== Obsl1 (Obscurin-like protein 1) in Rattus norvegicus [D3ZZ80] ==

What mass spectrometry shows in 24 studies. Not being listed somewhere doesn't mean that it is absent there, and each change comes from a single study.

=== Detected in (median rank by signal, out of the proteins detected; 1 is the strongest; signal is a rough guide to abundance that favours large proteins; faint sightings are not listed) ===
  atrial cardiomyocytes	rank 160 of 4400 (1 study)
  primitive heart tube	rank 600 of 7100 (1 study)
  cardiomyocytes	rank 630 of 3500 (4 studies, 270 to 1500)
  heart ventricle	rank 690 of 2100 (1 study)
  right atrium	rank 1200 of 5700 (1 study)
  left ventricle	rank 1200 of 5400 (1 study)
  right ventricle	rank 1200 of 5300 (1 study)
  left atrium	rank 1200 of 5600 (1 study)
  heart	rank 1100 of 4400 (7 studies, 650 to 2200)
  cardiomyocyte-neuron co-culture	rank 860 of 2500 (1 study)
  heart left ventricle	rank 1000 of 3300 (4 studies, 730 to 1600)
  heart primordium	rank 1500 of 7200 (1 study)
  cardiac fibroblasts	rank 1600 of 2800 (1 study)
  RCS cells	rank 1800 of 3400 (1 study)
  skeletal muscle	rank 1600 of 2600 (2 studies, 880 to 2400)
  bone marrow mesenchymal stromal cells	rank 3500 of 7300 (1 study)

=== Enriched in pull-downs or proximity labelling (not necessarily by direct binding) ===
  AKAP2 immunoprecipitation vs control IgG, in anti-AKAP2 immunoprecipitations from primary rat cardiac fibroblasts: quantified only in AKAP2 IP (n=3)

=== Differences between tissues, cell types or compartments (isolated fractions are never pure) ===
  cardiac fibroblasts vs cardiomyocytes, in Rattus norvegicus: 3.4× lower (n=3)